== Haloferax volcanii UspA domain protein (HVO_A0496) ==

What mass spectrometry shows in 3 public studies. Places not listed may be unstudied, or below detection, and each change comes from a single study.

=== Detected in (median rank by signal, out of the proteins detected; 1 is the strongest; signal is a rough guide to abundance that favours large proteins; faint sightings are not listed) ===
cultured cells | rank 600 of 2100 (2 studies, 520 to 680)

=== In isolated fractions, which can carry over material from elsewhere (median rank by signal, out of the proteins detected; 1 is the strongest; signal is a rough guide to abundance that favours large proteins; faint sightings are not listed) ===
cultured cells, soluble fraction | rank 280 of 2200 (1 study)
cultured cells, membranes | rank 370 of 2200 (1 study)